## Homo sapiens CR2 Complement receptor type 2 [P20023]

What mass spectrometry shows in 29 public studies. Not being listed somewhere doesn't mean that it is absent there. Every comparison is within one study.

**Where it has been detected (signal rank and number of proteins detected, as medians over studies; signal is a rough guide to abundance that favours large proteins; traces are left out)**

- gastric tumor tissue immune cells: #170 of 1600 (1 study)
- RC-K8 cells: #800 of 7800 (1 study)
- tonsil: #810 of 5000 (1 study)
- blood plasma: #390 of 840 (3 studies, 170 to 420)
- gastric tumor stroma: #980 of 1500 (1 study)
- HMy2.C1R cells: #2900 of 7700 (1 study)
- HPB-ALL cells: #2000 of 3200 (1 study)
- lymphoblastoid cells: #2300 of 3600 (2 studies, 1700 to 2800)
- melanoma: #3400 of 7300 (1 study)
- germinal vesicle oocytes: #3200 of 6000 (1 study)
- Jurkat cells: #4300 of 7700 (1 study)
- T-ALL cells: #5100 of 7500 (1 study)

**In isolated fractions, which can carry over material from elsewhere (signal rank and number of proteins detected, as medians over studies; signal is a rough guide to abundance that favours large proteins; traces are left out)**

- B cells, cell surface (Homo sapiens with Human gammaherpesvirus 4): #2 of 410 (1 study)
- B cells, cell surface: #9 of 380 (1 study)
- EBV B lymphoblastoid cells, cell surface: #140 of 2700 (1 study)
- ARH-77 cells, cell surface: #150 of 2500 (1 study)
- blood serum, depleted of abundant proteins: #190 of 1100 (1 study)
- blood plasma, depleted of abundant proteins: #420 of 2200 (3 studies, 340 to 460)

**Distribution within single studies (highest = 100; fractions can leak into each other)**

- EBV B lymphoblastoid cells cell surface 100, BEL-1 cells cell surface 1
- MOLT-14 cells 100, COG-LL-356h cells 94, HPB-ALL cells 76, MOLT-13 cells 59, down to NALM-6 cells 3
- gastric tumor tissue immune cells 100, gastric tumor stroma 38

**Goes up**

- EBV infection (2 days) vs uninfected, in primary B cells isolated from human peripheral blood and cultured: 1.8x (n=3)
- 4 months after COVID-19 vs acute phase, in serum from human adults depleted of abundant proteins: 2.4x (n=16)

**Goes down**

- EBV infection (28 days) vs uninfected, in primary B cells isolated from human peripheral blood and cultured: 1.7x (n=3)
- COVID-19 patients vs healthy controls, in high-abundance-protein-depleted serum from adult humans: 1.5x (n=7)
- auxin-induced UPF1 depletion (24 h) vs DMSO, in human HCT116 cells with auxin-inducible degron-tagged UPF1: 1.9x (n=4)
- AAV5 triple transfection (72 h) vs mock transfection, in human FreeStyle 293-F (HEK293) suspension cells: 4.1x (n=3)
- doxycycline-induced AFG3L2 E408Q vs uninduced (DMSO), in human HEK cells with inducible His-tagged AFG3L2: 1.5x (n=5)
- SW620 vs SW480 cells, in human SW620 colorectal adenocarcinoma cells vs human SW480 colorectal adenocarcinoma cells: 1.6x (n=3)

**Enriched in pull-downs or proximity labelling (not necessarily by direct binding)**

- biotinylated glycoproteins vs non-biotinylated background, TECPR2 mutant cells, in culture medium of human 293T cells: quantified only in MUT secretome (n=4)

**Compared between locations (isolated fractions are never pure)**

- membrane/organelle fraction vs cytosol, resting cells, in Homo sapiens CD4+ T cells: 1.9x higher (n=3)
- RS4;11 B-ALL cells vs EBV B lymphoblastoid cells, in Homo sapiens cell surface: quantified only in EBV B cells (n=3)